## Drosophila melanogaster GH23453p (CG8054)

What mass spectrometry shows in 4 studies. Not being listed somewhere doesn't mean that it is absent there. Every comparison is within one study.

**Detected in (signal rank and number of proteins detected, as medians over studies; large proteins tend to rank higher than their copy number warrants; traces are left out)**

* midgut; rank 940 of 1900 (2 studies, 690 to 1200)
* prepupa; rank 2000 of 6900 (1 study)

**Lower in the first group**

* dissected guts of adult male Drosophila melanogaster; P. entomophila infection (6 h) vs uninfected: 2x (n=5)
* dissected guts of adult female Drosophila melanogaster; P. entomophila infection (16 h) vs uninfected: 3.1x (n=5)